## Transducin/WD40 repeat-like superfamily protein (TWD40-1) in Arabidopsis thaliana

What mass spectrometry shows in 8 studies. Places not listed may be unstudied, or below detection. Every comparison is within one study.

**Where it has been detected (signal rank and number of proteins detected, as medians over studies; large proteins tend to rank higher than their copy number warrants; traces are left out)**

seed; #1200 of 7800 (1 study)
whole plant; #2400 of 10000 (1 study)
seedling; #2900 of 6300 (2 studies, 1900 to 3900)
mature pollen; #2300 of 3700 (1 study)

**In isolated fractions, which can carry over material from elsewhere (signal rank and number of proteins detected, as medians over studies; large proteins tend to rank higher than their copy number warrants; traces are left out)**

inflorescence, nuclei-enriched extract; #640 of 3200 (1 study)
seed, polysomes; #1200 of 6400 (1 study)

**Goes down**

seeds of Arabidopsis thaliana accession Cvi-0 vs seeds of Arabidopsis thaliana accession Col-0; Cvi-0 vs Col-0, imbibed seeds, monosomal fraction: 2.2× (n=3)

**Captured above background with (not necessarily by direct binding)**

streptavidin pull-downs from roots of Arabidopsis thaliana seedlings fed biotin; CASP1-TurboID vs cytosolic TurboID: 7.5× (n=3)